Dkkl1 – Dickkopf-like protein 1 in Mus musculus

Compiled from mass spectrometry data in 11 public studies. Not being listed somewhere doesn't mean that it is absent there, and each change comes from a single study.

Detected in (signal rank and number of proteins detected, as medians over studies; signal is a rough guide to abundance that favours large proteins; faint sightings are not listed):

  sperm: rank 660 of 4200 (3 studies, 270 to 1600)
  round spermatids: rank 1200 of 6100 (2 studies, 860 to 1500)
  testis: rank 1300 of 5200 (5 studies, 960 to 2000)

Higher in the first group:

  round spermatids vs late diplotene spermatocytes [sorted male germ cells from mouse testis]: 2.7× (n=3)
  early pachytene vs zygotene spermatocytes [sorted male germ cells from mouse testis]: 6× (n=3)

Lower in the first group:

  Mov10l1 conditional knockout vs littermate control [testes of adult mice]: 1.6× (n=5)
  NHWD870 (4 mg/kg, 3 weeks) vs untreated [testis of six-week-old male C57 mice]: 1.7× (n=3)